**ARL1 – ADP-ribosylation factor-like protein 1 in Bos taurus**

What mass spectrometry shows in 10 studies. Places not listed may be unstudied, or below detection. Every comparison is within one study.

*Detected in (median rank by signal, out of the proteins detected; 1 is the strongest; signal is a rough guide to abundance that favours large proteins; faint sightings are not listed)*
• submandibular gland; #730 of 3100 (1 study)
• granulosa cells; #940 of 4100 (1 study)
• anterior pituitary; #1400 of 3800 (1 study)
• blastocyst; #1200 of 2300 (1 study)
• endometrial epithelial cells; #1100 of 1700 (1 study)
• kidney; #2000 of 5200 (1 study)
• cumulus cells; #1400 of 2100 (1 study)
• rumen epithelium; #1700 of 3000 (1 study)
• soft palate epithelial cells (Bos taurus with Foot-and-mouth disease virus); #1600 of 2400 (1 study)
• arcuate nucleus; #2700 of 4300 (1 study)